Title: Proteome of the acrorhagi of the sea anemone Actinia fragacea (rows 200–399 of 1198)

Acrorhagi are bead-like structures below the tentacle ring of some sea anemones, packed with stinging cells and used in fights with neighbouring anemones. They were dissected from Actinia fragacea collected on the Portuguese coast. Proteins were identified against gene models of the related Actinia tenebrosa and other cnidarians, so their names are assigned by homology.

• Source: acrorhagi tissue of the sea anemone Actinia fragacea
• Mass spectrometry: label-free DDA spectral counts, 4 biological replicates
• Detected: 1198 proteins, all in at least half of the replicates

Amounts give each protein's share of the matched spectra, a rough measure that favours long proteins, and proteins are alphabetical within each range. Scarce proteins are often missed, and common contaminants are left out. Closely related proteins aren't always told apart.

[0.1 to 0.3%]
• LOC116286470, Lysosomal aspartic protease-like
• LOC116286781, Myotrophin-like
• LOC116288178, Ras-related protein Rab-11A
• LOC116288625, Prolyl endopeptidase FAP-like isoform X1
• LOC116289154, Apolipophorins-like
• LOC116290139, Uncharacterized protein LOC116290139
• LOC116290885, Neprilysin-like
• LOC116297962, Integrin alpha-6-like isoform X1
• LOC116298505, UV excision repair protein RAD23
• LOC116299297, Epsin-2-like
• LOC116300271, Endothelin-converting enzyme 1-like
• LOC116300389, Charged multivesicular body protein 4b-like
• LOC116300756, Skeletal aspartic acid-rich protein 2-like isoform X1
• LOC116301312, Histidine triad nucleotide-binding protein 1-like
• LOC116304410, Triosephosphate isomerase
• LOC116307088, Uncharacterized protein LOC116307088
• LOC116308773, Copper transport protein ATOX1

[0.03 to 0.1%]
• LOC116286447, Cytochrome c oxidase subunit 5A, mitochondrial
• LOC116286467, 14-3-3-like protein 2
• LOC116286849, dCMP deaminase
• LOC116286972, Sorting nexin-3
• LOC116287167, Uncharacterized protein LOC116287167
• LOC116287357, Uncharacterized protein LOC116287357
• LOC116287466, Uncharacterized protein LOC116287466
• LOC116287949, receptor protein-tyrosine kinase
• LOC116287957, Epididymal sperm-binding protein 1-like
• LOC116288024, GPI-anchored protein pfl2
• LOC116288077, Death-associated protein kinase 3-like
• LOC116288374, Malate dehydrogenase
• LOC116288528, Aspartate aminotransferase, mitochondrial
• LOC116288931, Flotillin-2a-like
• LOC116289167, Aldehyde dehydrogenase, mitochondrial-like
• LOC116289196, U6 snRNA-associated Sm-like protein LSm2
• LOC116289539, 60S ribosomal protein L3-like
• LOC116289666, Beta-ureidopropionase
• LOC116289900, Uncharacterized protein LOC116289900
• LOC116289948, Eukaryotic translation initiation factor 4 gamma 2
• LOC116290092, Tumor protein D54-like isoform X1
• LOC116290245, Myophilin-like
• LOC116290246, Transgelin-3-like
• LOC116290550, Uncharacterized protein LOC116290550
• LOC116290923, thioredoxin-dependent peroxiredoxin
• LOC116290932, Uncharacterized protein LOC116290932
• LOC116290934, Protein FAM151A-like
• LOC116290948, cystathionine gamma-lyase
• LOC116291007, CD59 glycoprotein-like
• LOC116291117, Uncharacterized protein LOC116291117
• LOC116291292, Alpha-adducin-like
• LOC116291430, Protein LZIC-like
• LOC116291825, Prefoldin subunit 2-like
• LOC116291870, glycogenin glucosyltransferase
• LOC116291873, Myosin-2 essential light chain-like
• LOC116291913, Uncharacterized protein LOC116291913
• LOC116291956, Clathrin light chain
• LOC116291980, ADAM10 endopeptidase
• LOC116291989, coproporphyrinogen oxidase
• LOC116291996, Uncharacterized protein LOC116291996
• LOC116292009, ES1 protein homolog, mitochondrial-like
• LOC116292010, Claspin-like
• LOC116292528, Superoxide dismutase
• LOC116292694, Hemicentin-2-like
• LOC116292711, Reticulon-like protein
• LOC116292719, Calpain-B-like isoform X1
• LOC116292777, Vitelline membrane outer layer protein 1 homolog
• LOC116292830, EH domain-binding protein 1-like isoform X1
• LOC116293104, Xaa-Pro dipeptidase
• LOC116293185, Protein scribble homolog
• LOC116293536, Uncharacterized protein LOC116293536
• LOC116293545, Multifunctional fusion protein
• LOC116293576, Cytochrome c oxidase subunit 5B, mitochondrial-like
• LOC116293578, Uncharacterized protein LOC116293578
• LOC116293598, Carbonic anhydrase
• LOC116293621, Uncharacterized protein LOC116293621
• LOC116293623, Uncharacterized protein LOC116293623
• LOC116293629, 40S ribosomal protein S21
• LOC116293718, CSC1-like protein ERD4
• LOC116293747, Aminopeptidase N-like
• LOC116293910, WASH complex subunit 2-like
• LOC116293919, Myb-like protein X
• LOC116294017, Actin, non-muscle 6.2-like
• LOC116294515, Leucine-rich repeat flightless-interacting protein 2-like
• LOC116294531, V-type proton ATPase subunit G
• LOC116294760, Myotrophin-like
• LOC116294811, Protein phosphatase inhibitor 2-like
• LOC116294813, Melanotransferrin-like
• LOC116294833, Uroporphyrinogen decarboxylase
• LOC116295041, KappaPI-actitoxin-Avd3e-like
• LOC116295159, Uncharacterized protein LOC116295159
• LOC116295216, Calcineurin subunit B type 1
• LOC116295370, Aminopeptidase
• LOC116295430, Collagen alpha-1(I) chain-like
• LOC116295482, Adenylyl cyclase-associated protein 1-like isoform X1
• LOC116295559, Hemicentin-1-like
• LOC116295621, Microtubule-associated protein Jupiter
• LOC116295643, Integrin beta
• LOC116295811, Coadhesin-like
• LOC116295876, Osteoclast-stimulating factor 1
• LOC116295917, Bleomycin hydrolase
• LOC116295976, alpha-L-fucosidase
• LOC116296118, CAP-Gly domain-containing linker protein 1-like
• LOC116296163, Uncharacterized protein LOC116296163 isoform X1
• LOC116296641, Collagen alpha-1(IX) chain-like
• LOC116296722, Uncharacterized protein LOC116296722
• LOC116296805, U6 snRNA-associated Sm-like protein LSm6
• LOC116296927, RNA-binding protein RO60
• LOC116296946, Stress-induced-phosphoprotein 1
• LOC116297301, Protein LONG AFTER FAR-RED 3-like
• LOC116297553, Nucleoside diphosphate kinase
• LOC116297632, Acetyltransferase component of pyruvate dehydrogenase complex
• LOC116297793, Uncharacterized protein LOC116297793
• LOC116297861, Cytochrome c oxidase subunit 4 isoform 1, mitochondrial-like
• LOC116298139, heme oxygenase (biliverdin-producing)
• LOC116298362, Acyl-CoA-binding protein-like
• LOC116298675, Actin-interacting protein 1
• LOC116298756, Ras-related protein Rab-2
• LOC116298900, Uncharacterized protein LOC116298900
• LOC116299093, Carboxylic ester hydrolase
• LOC116299112, Adenosylhomocysteinase
• LOC116299159, S-methyl-5'-thioadenosine phosphorylase
• LOC116299225, Proteasome subunit beta
• LOC116299275, Nascent polypeptide-associated complex subunit alpha-like
• LOC116299279, Fructose-1,6-bisphosphatase isozyme 2
• LOC116299322, Eukaryotic translation initiation factor 4B-like isoform X1
• LOC116299336, Uncharacterized protein LOC116299336
• LOC116299362, Aminopeptidase NAALADL1
• LOC116299369, Costars family protein v1g158749-like
• LOC116299494, Protein lethal(2)essential for life-like
• LOC116299765, 60S acidic ribosomal protein P0
• LOC116299766, Four and a half LIM domains protein 2-like
• LOC116299776, Fibropellin-1-like
• LOC116299823, Counting factor 60-like
• LOC116299999, Phosphoglycerate kinase
• LOC116300054, Calmodulin-like
• LOC116300132, Uncharacterized protein ZK643.6-like
• LOC116300238, Transaldolase
• LOC116300266, Endothelin-converting enzyme homolog
• LOC116300431, Deleted in malignant brain tumors 1 protein-like isoform X1
• LOC116300544, Proteasome subunit alpha type
• LOC116300557, Proteasome subunit alpha type
• LOC116300604, Glycine cleavage system H protein
• LOC116300731, Fibrinogen C domain-containing protein 1-like
• LOC116301252, 40S ribosomal protein S3
• LOC116301324, Deleted in malignant brain tumors 1 protein-like
• LOC116301417, Ras-related protein Rab-7a
• LOC116301526, Methanethiol oxidase
• LOC116301538, Tropomyosin-2-like
• LOC116301688, Plasminogen activator inhibitor 1 RNA-binding protein-like isoform X1
• LOC116301733, Hypoxanthine phosphoribosyltransferase
• LOC116301760, Large ribosomal subunit protein eL22
• LOC116301762, Uncharacterized protein LOC116301762
• LOC116302489, Angiotensin-converting enzyme
• LOC116302490, Uncharacterized protein LOC116302490 isoform X2
• LOC116302651, Y-box-binding protein 1-like
• LOC116302933, Small ubiquitin-related modifier
• LOC116303049, Actin-like
• LOC116303176, SH3 domain-binding glutamic acid-rich-like protein
• LOC116303270, Pyruvate dehydrogenase E1 component subunit beta
• LOC116303434, Uncharacterized protein LOC116303434 isoform X1
• LOC116303499, Actin-related protein 2/3 complex subunit 5
• LOC116303512, Adhesion G protein-coupled receptor B2-like isoform X1
• LOC116303826, Heat shock protein beta-6-like
• LOC116303828, Heat shock protein homolog
• LOC116303924, Utrophin-like isoform X1
• LOC116303950, Homogentisate 1,2-dioxygenase
• LOC116303982, Uncharacterized protein LOC116303982
• LOC116304055, von Willebrand factor D and EGF domain-containing protein-like
• LOC116304236, Uncharacterized protein LOC116304236
• LOC116304569, Basic proline-rich protein-like
• LOC116304740, Alpha-N-acetylglucosaminidase
• LOC116304938, PC3-like endoprotease variant B
• LOC116305101, ATP synthase subunit beta
• LOC116305206, Sorcin-like isoform X1
• LOC116305270, Chloride intracellular channel exc-4-like
• LOC116305411, Translocon-associated protein subunit alpha
• LOC116305581, Uncharacterized protein LOC116305581
• LOC116305663, Calmodulin-like
• LOC116305851, Uncharacterized protein LOC116305851 isoform X1
• LOC116305864, Uncharacterized protein LOC116305864
• LOC116305917, U6 snRNA-associated Sm-like protein LSm8
• LOC116306116, Uncharacterized protein LOC116306116
• LOC116306131, Methylmalonyl-CoA epimerase, mitochondrial
• LOC116306328, Uncharacterized protein LOC116306328
• LOC116306378, Branched-chain-amino-acid aminotransferase
• LOC116306387, Fimbrin
• LOC116306406, Proteasome subunit beta
• LOC116306425, Uncharacterized protein LOC116306425 isoform X1
• LOC116306789, Xanthine dehydrogenase/oxidase-like isoform X1
• LOC116306804, Tropomyosin-1-like
• LOC116307163, Tubulin-specific chaperone A
• LOC116307496, Receptor expression-enhancing protein
• LOC116307695, Integrin alpha-9-like isoform X1
• LOC116308182, Uncharacterized protein LOC116308182
• LOC116308221, Endothelin-converting enzyme 1-like
• LOC116308233, Prefoldin subunit 6-like
• LOC116308481, Annexin
• LOC116308487, Serine/threonine-protein phosphatase
• LOC116308551, Amine oxidase
• LOC116308666, 40S ribosomal protein S5
• LOC116308725, Hemicentin-1-like
• LOC116308768, Hephaestin-like protein isoform X1